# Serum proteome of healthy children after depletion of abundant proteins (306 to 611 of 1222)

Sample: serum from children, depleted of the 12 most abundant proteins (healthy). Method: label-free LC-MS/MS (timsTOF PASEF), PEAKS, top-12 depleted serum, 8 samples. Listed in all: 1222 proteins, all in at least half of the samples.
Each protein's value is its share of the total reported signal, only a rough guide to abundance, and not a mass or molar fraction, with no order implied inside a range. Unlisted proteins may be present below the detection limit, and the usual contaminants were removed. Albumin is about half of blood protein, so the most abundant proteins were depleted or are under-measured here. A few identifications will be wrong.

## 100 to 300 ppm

| gene | protein id | name |
| --- | --- | --- |
| ACADVL | P49748 | Very long-chain specific acyl-CoA dehydrogenase, mitochondrial |
| ACO1 | P21399 | Cytoplasmic aconitate hydratase |
| ACOT1 | Q86TX2 | Acyl-coenzyme A thioesterase 1 |
| ACTB | P60709 | Actin, cytoplasmic 1 |
| ACY1 | Q03154 | Aminoacylase-1 |
| ADH1B | P00325 | All-trans-retinol dehydrogenase [NAD(+)] ADH1B |
| ADH4 | P08319 | All-trans-retinol dehydrogenase [NAD(+)] ADH4 |
| ADH6 | P28332 | Alcohol dehydrogenase 6 |
| AGXT | P21549 | Alanine--glyoxylate aminotransferase |
| AHCY | P23526 | Adenosylhomocysteinase |
| ALCAM | Q13740 | CD166 antigen |
| ALDH2 | P05091 | Aldehyde dehydrogenase, mitochondrial |
| ALDOA | P04075 | Fructose-bisphosphate aldolase A |
| ALDOC | P09972 | Fructose-bisphosphate aldolase C |
| AMPD2 | Q01433 | AMP deaminase 2 |
| ANPEP | P15144 | Aminopeptidase N |
| AOC3 | Q16853 | Amine oxidase [copper-containing] 3 |
| APEH | P13798 | Acylamino-acid-releasing enzyme |
| APMAP | Q9HDC9 | Adipocyte plasma membrane-associated protein |
| APOC2 | P02655 | Apolipoprotein C-II |
| APOF | Q13790 | Apolipoprotein F |
| ARPC1A | Q92747 | Actin-related protein 2/3 complex subunit 1A |
| ATP6V1B2 | P21281 | V-type proton ATPase subunit B, brain isoform |
| AXL | P30530 | Tyrosine-protein kinase receptor UFO |
| BCHE | P06276 | Cholinesterase |
| CACNA2D1 | P54289 | Voltage-dependent calcium channel subunit alpha-2/delta-1 |
| CAP1 | Q01518 | Adenylyl cyclase-associated protein 1 |
| CAPN2 | P17655 | Calpain-2 catalytic subunit |
| CD109 | Q6YHK3 | CD109 antigen |
| CD5L | O43866 | CD5 antigen-like |
| CD81 | P60033 | CD81 antigen |
| CFD | P00746 | Complement factor D |
| CFHR2 | P36980 | Complement factor H-related protein 2 |
| CLSTN1 | O94985 | Calsyntenin-1 |
| CNDP1 | Q96KN2 | Beta-Ala-His dipeptidase |
| COL3A1 | P02461 | Collagen alpha-1(III) chain |
| COL4A2 | P08572 | Collagen alpha-2(IV) chain |
| COLEC11 | Q9BWP8 | Collectin-11 |
| COPA | P53621 | Coatomer subunit alpha |
| COPS2 | P61201 | COP9 signalosome complex subunit 2 |
| COPS4 | Q9BT78 | COP9 signalosome complex subunit 4 |
| CORO6 | Q6QEF8 | Coronin-6 |
| CRYL1 | Q9Y2S2 | Lambda-crystallin homolog |
| DPP3 | Q9NY33 | Dipeptidyl peptidase 3 |
| EIF3A | Q14152 | Eukaryotic translation initiation factor 3 subunit A |
| ENO2 | P09104 | Gamma-enolase |
| ENO3 | P13929 | Beta-enolase |
| F11 | P03951 | Coagulation factor XI |
| F13A1 | P00488 | Coagulation factor XIII A chain |
| F5 | P12259 | Coagulation factor V |
| FAHD2A | Q96GK7 | Oxaloacetate tautomerase FAHD2A, mitochondrial |
| FBLN1 | P23142 | Fibulin-1 |
| FCGR3B | O75015 | Low affinity immunoglobulin gamma Fc region receptor III-B |
| FGL2 | Q14314 | Fibroleukin |
| FLNB | O75369 | Filamin-B |
| FTH1 | P02794 | Ferritin heavy chain |
| FTL | P02792 | Ferritin light chain |
| GAMT | Q14353 | Guanidinoacetate N-methyltransferase |
| GANAB | Q14697 | Neutral alpha-glucosidase AB |
| GLUD1 | P00367 | Glutamate dehydrogenase 1, mitochondrial |
| GNMT | Q14749 | Glycine N-methyltransferase |
| GP1BA | P07359 | Platelet glycoprotein Ib alpha chain |
| GPX3 | P22352 | Glutathione peroxidase 3 |
| GRN | P28799 | Progranulin |
| GSR | P00390 | Glutathione reductase, mitochondrial |
| H6PD | O95479 | GDH/6PGL endoplasmic bifunctional protein |
| HADH | Q16836 | Hydroxyacyl-coenzyme A dehydrogenase, mitochondrial |
| HAGH | Q16775 | Hydroxyacylglutathione hydrolase, mitochondrial |
| HAT1 | O14929 | Histone acetyltransferase type B catalytic subunit |
| HBD | P02042 | Hemoglobin subunit delta |
| HSD17B4 | P51659 | Peroxisomal multifunctional enzyme type 2 |
| HSPA8 | P11142 | Heat shock cognate 71 kDa protein |
| HSPD1 | P10809 | 60 kDa heat shock protein, mitochondrial |
| HSPG2 | P98160 | Basement membrane-specific heparan sulfate proteoglycan core protein |
| HSPH1 | Q92598 | Heat shock protein 105 kDa |
| ICOSLG | O75144 | ICOS ligand |
| IGHG4 | P01861 | Immunoglobulin heavy constant gamma 4 |
| IGLV1-47 | P01700 | Immunoglobulin lambda variable 1-47 |
| ISYNA1 | Q9NPH2 | Inositol-3-phosphate synthase 1 |
| JCHAIN | P01591 | Immunoglobulin J chain |
| KTN1 | Q86UP2 | Kinectin |
| LAMA2 | P24043 | Laminin subunit alpha-2 |
| LYZ | P61626 | Lysozyme C |
| MASP2 | O00187 | Mannan-binding lectin serine protease 2 |
| MAT1A | Q00266 | S-adenosylmethionine synthase isoform type-1 |
| MAT2A | P31153 | S-adenosylmethionine synthase isoform type-2 |
| MDH2 | P40926 | Malate dehydrogenase, mitochondrial |
| ME1 | P48163 | NADP-dependent malic enzyme |
| MERTK | Q12866 | Tyrosine-protein kinase Mer |
| MPST | P25325 | 3-mercaptopyruvate sulfurtransferase |
| MTHFD1 | P11586 | C-1-tetrahydrofolate synthase, cytoplasmic |
| MYG1 | Q9HB07 | MYG1 exonuclease |
| MYH9 | P35579 | Myosin-9 |
| NIT1 | Q86X76 | Deaminated glutathione amidase |
| NME1 | P15531 | Nucleoside diphosphate kinase A |
| NRCAM | Q92823 | Neuronal cell adhesion molecule |
| OLFM1 | Q99784 | Noelin |
| OSBP | P22059 | Oxysterol-binding protein 1 |
| P4HB | P07237 | Protein disulfide-isomerase |
| PABPC1 | P11940 | Polyadenylate-binding protein 1 |
| PCOLCE | Q15113 | Procollagen C-endopeptidase enhancer 1 |
| PCYOX1 | Q9UHG3 | Prenylcysteine oxidase 1 |
| PDIA4 | P13667 | Protein disulfide-isomerase A4 |
| PDXP | Q96GD0 | Chronophin |
| PF4 | P02776 | Platelet factor 4 |
| PGD | P52209 | 6-phosphogluconate dehydrogenase, decarboxylating |
| PKLR | P30613 | Pyruvate kinase PKLR |
| PLD3 | Q8IV08 | 5'-3' exonuclease PLD3 |
| PPP2R1A | P30153 | Serine/threonine-protein phosphatase 2A 65 kDa regulatory subunit A alpha isoform |
| PRDX1 | Q06830 | Peroxiredoxin-1 |
| PRG4 | Q92954 | Proteoglycan 4 |
| PROCR | Q9UNN8 | Endothelial protein C receptor |
| PRTN3 | P24158 | Myeloblastin |
| PSAT1 | Q9Y617 | Phosphoserine aminotransferase |
| PSMA5 | P28066 | Proteasome subunit alpha type-5 |
| PSMB1 | P20618 | Proteasome subunit beta type-1 |
| PSMB10 | P40306 | Proteasome subunit beta type-10 |
| PSMB4 | P28070 | Proteasome subunit beta type-4 |
| PSMB5 | P28074 | Proteasome subunit beta type-5 |
| PSMB9 | P28065 | Proteasome subunit beta type-9 |
| PSMC2 | P35998 | 26S proteasome regulatory subunit 7 |
| PXDN | Q92626 | Peroxidasin homolog |
| PYGB | P11216 | Glycogen phosphorylase, brain form |
| QDPR | P09417 | Dihydropteridine reductase |
| QSOX1 | O00391 | Sulfhydryl oxidase 1 |
| RACK1 | P63244 | Small ribosomal subunit protein RACK1 |
| RALB | P11234 | Ras-related protein Ral-B |
| RNH1 | P13489 | Ribonuclease inhibitor |
| RPL5 | P46777 | Large ribosomal subunit protein uL18 |
| RPS6 | P62753 | Small ribosomal subunit protein eS6 |
| SAA2 | P0DJI9 | Serum amyloid A-2 protein |
| SARDH | Q9UL12 | Sarcosine dehydrogenase, mitochondrial |
| SELENOP | P49908 | Selenoprotein P |
| SEMA7A | O75326 | Semaphorin-7A |
| SERPINB6 | P35237 | Serpin B6 |
| SHMT1 | P34896 | Serine hydroxymethyltransferase, cytosolic |
| SHPK | Q9UHJ6 | Sedoheptulokinase |
| SLC4A1 | P02730 | Band 3 anion transport protein |
| SPTBN1 | Q01082 | Spectrin beta chain, non-erythrocytic 1 |
| TARS1 | P26639 | Threonine--tRNA ligase 1, cytoplasmic |
| TGFBI | Q15582 | Transforming growth factor-beta-induced protein ig-h3 |
| THBS4 | P35443 | Thrombospondin-4 |
| TKT | P29401 | Transketolase |
| TLN1 | Q9Y490 | Talin-1 |
| TYMP | P19971 | Thymidine phosphorylase |
| UROD | P06132 | Uroporphyrinogen decarboxylase |
| USO1 | O60763 | General vesicular transport factor p115 |
| VCAN | P13611 | Versican core protein |
| VSIG4 | Q9Y279 | V-set and immunoglobulin domain-containing protein 4 |
| XDH | P47989 | Xanthine dehydrogenase/oxidase |
| XPO1 | O14980 | Exportin-1 |

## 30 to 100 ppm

| gene name | protein id | protein |
| --- | --- | --- |
| ABI3BP | Q7Z7G0 | Target of Nesh-SH3 |
| ACADM | P11310 | Medium-chain specific acyl-CoA dehydrogenase, mitochondrial |
| ACAT1 | P24752 | Acetyl-CoA acetyltransferase, mitochondrial |
| ACAT2 | Q9BWD1 | Acetyl-CoA acetyltransferase, cytosolic |
| ADGRF5 | Q8IZF2 | Adhesion G protein-coupled receptor F5 |
| ADH1A | P07327 | Alcohol dehydrogenase 1A |
| AGL | P35573 | Glycogen debranching enzyme |
| ALAD | P13716 | Delta-aminolevulinic acid dehydratase |
| ALDH7A1 | P49419 | Alpha-aminoadipic semialdehyde dehydrogenase |
| ANXA2 | P07355 | Annexin A2 |
| AOC1 | P19801 | Diamine oxidase [copper-containing] |
| APOC1 | P02654 | Apolipoprotein C-I |
| ARHGDIA | P52565 | Rho GDP-dissociation inhibitor 1 |
| BCAT1 | P54687 | Branched-chain-amino-acid aminotransferase, cytosolic |
| BLVRB | P30043 | Flavin reductase (NADPH) |
| C4BPB | P20851 | C4b-binding protein beta chain |
| CADM1 | Q9BY67 | Cell adhesion molecule 1 |
| CALM2 | P0DP24 | Calmodulin-2 |
| CAPZB | P47756 | F-actin-capping protein subunit beta |
| CCT6A | P40227 | T-complex protein 1 subunit zeta |
| CDH1 | P12830 | Cadherin-1 |
| CEACAM1 | P13688 | Cell adhesion molecule CEACAM1 |
| CFHR4 | Q92496 | Complement factor H-related protein 4 |
| CFHR5 | Q9BXR6 | Complement factor H-related protein 5 |
| CHI3L1 | P36222 | Chitinase-3-like protein 1 |
| CHI3L2 | Q15782 | Chitinase-3-like protein 2 |
| CLTC | Q00610 | Clathrin heavy chain 1 |
| CNTN1 | Q12860 | Contactin-1 |
| COL12A1 | Q99715 | Collagen alpha-1(XII) chain |
| COL15A1 | P39059 | Collagen alpha-1(XV) chain |
| COL2A1 | P02458 | Collagen alpha-1(II) chain |
| CORO1B | Q9BR76 | Coronin-1B |
| CRISP3 | P54108 | Cysteine-rich secretory protein 3 |
| CRTAC1 | Q9NQ79 | Cartilage acidic protein 1 |
| CTSG | P08311 | Cathepsin G |
| CTSS | P25774 | Cathepsin S |
| CTSZ | Q9UBR2 | Cathepsin Z |
| DAG1 | Q14118 | Dystroglycan 1 |
| DBH | P09172 | Dopamine beta-hydroxylase |
| DDC | P20711 | Aromatic-L-amino-acid decarboxylase |
| DLD | P09622 | Dihydrolipoyl dehydrogenase, mitochondrial |
| DPYS | Q14117 | Dihydropyrimidinase |
| DSG2 | Q14126 | Desmoglein-2 |
| ECHDC1 | Q9NTX5 | Ethylmalonyl-CoA decarboxylase |
| ECHDC2 | Q86YB7 | Enoyl-CoA hydratase domain-containing protein 2, mitochondrial |
| EEF1B2 | P24534 | Elongation factor 1-beta |
| EIF3B | P55884 | Eukaryotic translation initiation factor 3 subunit B |
| EIF3F | O00303 | Eukaryotic translation initiation factor 3 subunit F |
| EML4 | Q9HC35 | Echinoderm microtubule-associated protein-like 4 |
| ENPP2 | Q13822 | Autotaxin |
| EPX | P11678 | Eosinophil peroxidase |
| ERAP1 | Q9NZ08 | Endoplasmic reticulum aminopeptidase 1 |
| EZR | P15311 | Ezrin |
| FBP2 | O00757 | Fructose-1,6-bisphosphatase isozyme 2 |
| FCGR3A | P08637 | Low affinity immunoglobulin gamma Fc region receptor III-A |
| FERMT2 | Q96AC1 | Fermitin family homolog 2 |
| GBE1 | Q04446 | 1,4-alpha-glucan-branching enzyme |
| GDI2 | P50395 | Rab GDP dissociation inhibitor beta |
| GLO1 | Q04760 | Lactoylglutathione lyase |
| GLOD4 | Q9HC38 | Glyoxalase domain-containing protein 4 |
| GLUL | P15104 | Glutamine synthetase |
| GOLM1 | Q8NBJ4 | Golgi membrane protein 1 |
| GPD1 | P21695 | Glycerol-3-phosphate dehydrogenase [NAD(+)], cytoplasmic |
| GSTP1 | P09211 | Glutathione S-transferase P |
| GSTT1 | P30711 | Glutathione S-transferase theta-1 |
| H2AC25 | Q7L7L0 | Histone H2A type 3 |
| HAL | P42357 | Histidine ammonia-lyase |
| HAPLN1 | P10915 | Hyaluronan and proteoglycan link protein 1 |
| HBZ | P02008 | Hemoglobin subunit zeta |
| HLA-A | P04439 | HLA class I histocompatibility antigen, A alpha chain |
| HMGCS2 | P54868 | Hydroxymethylglutaryl-CoA synthase, mitochondrial |
| HNRNPD | Q14103 | Heterogeneous nuclear ribonucleoprotein D0 |
| HSPA9 | P38646 | Stress-70 protein, mitochondrial |
| IDO1 | P14902 | Indoleamine 2,3-dioxygenase 1 |
| IGF2R | P11717 | Cation-independent mannose-6-phosphate receptor |
| IGHG1 | P01857 | Immunoglobulin heavy constant gamma 1 |
| IGHV1-18 | A0A0C4DH31 | Immunoglobulin heavy variable 1-18 |
| IGHV5-51 | A0A0C4DH38 | Immunoglobulin heavy variable 5-51 |
| IGHV6-1 | A0A0B4J1U7 | Immunoglobulin heavy variable 6-1 |
| ILF2 | Q12905 | Interleukin enhancer-binding factor 2 |
| IQGAP1 | P46940 | Ras GTPase-activating-like protein IQGAP1 |
| ISG15 | P05161 | Ubiquitin-like protein ISG15 |
| ITGB2 | P05107 | Integrin beta-2 |
| KARS1 | Q15046 | Lysine--tRNA ligase |
| KPNB1 | Q14974 | Importin subunit beta-1 |
| KYAT3 | Q6YP21 | Kynurenine--oxoglutarate transaminase 3 |
| LBP | P18428 | Lipopolysaccharide-binding protein |
| LDHB | P07195 | L-lactate dehydrogenase B chain |
| LDLR | P01130 | Low-density lipoprotein receptor |
| LHPP | Q9H008 | Phospholysine phosphohistidine inorganic pyrophosphate phosphatase |
| LMNA | P02545 | Prelamin-A/C |
| LMNB1 | P20700 | Lamin-B1 |
| MAN1A1 | P33908 | Mannosyl-oligosaccharide 1,2-alpha-mannosidase IA |
| MAT2B | Q9NZL9 | Methionine adenosyltransferase 2 subunit beta |
| MCAM | P43121 | Cell surface glycoprotein MUC18 |
| MEGF8 | Q7Z7M0 | Multiple epidermal growth factor-like domains protein 8 |
| MMP8 | P22894 | Neutrophil collagenase |
| MMP9 | P14780 | Matrix metalloproteinase-9 |
| MPI | P34949 | Mannose-6-phosphate isomerase |
| MVD | P53602 | Diphosphomevalonate decarboxylase |
| NAMPT | P43490 | Nicotinamide phosphoribosyltransferase |
| NANS | Q9NR45 | N-acetylneuraminate-9-phosphate synthase |
| NAXD | Q8IW45 | ATP-dependent (S)-NAD(P)H-hydrate dehydratase |
| NAXE | Q8NCW5 | NAD(P)H-hydrate epimerase |
| NPEPPS | P55786 | Puromycin-sensitive aminopeptidase |
| OGN | P20774 | Mimecan |
| PA2G4 | Q9UQ80 | Proliferation-associated protein 2G4 |
| PAK2 | Q13177 | Serine/threonine-protein kinase PAK 2 |
| PCCA | P05165 | Propionyl-CoA carboxylase alpha chain, mitochondrial |
| PCNA | P12004 | Proliferating cell nuclear antigen |
| PEBP1 | P30086 | Phosphatidylethanolamine-binding protein 1 |
| PEPD | P12955 | Xaa-Pro dipeptidase |
| PFKL | P17858 | ATP-dependent 6-phosphofructokinase, liver type |
| PGM2 | Q96G03 | Phosphopentomutase |
| PGM3 | O95394 | Phosphoacetylglucosamine mutase |
| PHYKPL | Q8IUZ5 | 5-phosphohydroxy-L-lysine phospho-lyase |
| PIPOX | Q9P0Z9 | Peroxisomal sarcosine oxidase |
| PLTP | P55058 | Phospholipid transfer protein |
| PON3 | Q15166 | Serum paraoxonase/lactonase 3 |
| PPP2CB | P62714 | Serine/threonine-protein phosphatase 2A catalytic subunit beta isoform |
| PRCP | P42785 | Lysosomal Pro-X carboxypeptidase |
| PREP | P48147 | Prolyl endopeptidase |
| PRKCSH | P14314 | Glucosidase 2 subunit beta |
| PROC | P04070 | Vitamin K-dependent protein C |
| PROZ | P22891 | Vitamin K-dependent protein Z |
| PSMC6 | P62333 | 26S proteasome regulatory subunit 10B |
| PTGDS | P41222 | Prostaglandin-H2 D-isomerase |
| QPRT | Q15274 | Nicotinate-nucleotide pyrophosphorylase [carboxylating] |
| RAB2A | P61019 | Ras-related protein Rab-2A |
| RAC1 | P63000 | Ras-related C3 botulinum toxin substrate 1 |
| RDX | P35241 | Radixin |
| RIDA | P52758 | 2-iminobutanoate/2-iminopropanoate deaminase |
| RNPEP | Q9H4A4 | Aminopeptidase B |
| RPA1 | P27694 | Replication protein A 70 kDa DNA-binding subunit |
| RPS17 | P08708 | Small ribosomal subunit protein eS17 |
| S100A8 | P05109 | Protein S100-A8 |
| SCRN2 | Q96FV2 | Secernin-2 |
| SDHA | P31040 | Succinate dehydrogenase [ubiquinone] flavoprotein subunit, mitochondrial |
| SERPINA10 | Q9UK55 | Protein Z-dependent protease inhibitor |
| SET | Q01105 | Protein SET |
| SHMT2 | P34897 | Serine hydroxymethyltransferase, mitochondrial |
| SPARC | P09486 | SPARC |
| SPP1 | P10451 | Osteopontin |
| SPP2 | Q13103 | Secreted phosphoprotein 24 |
| SPTB | P11277 | Spectrin beta chain, erythrocytic |
| SSB | P05455 | Lupus La protein |
| STIP1 | P31948 | Stress-induced-phosphoprotein 1 |
| SUCLG1 | P53597 | Succinate--CoA ligase [ADP/GDP-forming] subunit alpha, mitochondrial |
| TCN1 | P20061 | Transcobalamin-1 |
| TPP1 | O14773 | Tripeptidyl-peptidase 1 |
| TTC38 | Q5R3I4 | Tetratricopeptide repeat protein 38 |
| TXNDC5 | Q8NBS9 | Thioredoxin domain-containing protein 5 |
| VNN1 | O95497 | Pantetheinase |
| XRCC6 | P12956 | X-ray repair cross-complementing protein 6 |
| YWHAE | P62258 | 14-3-3 protein epsilon |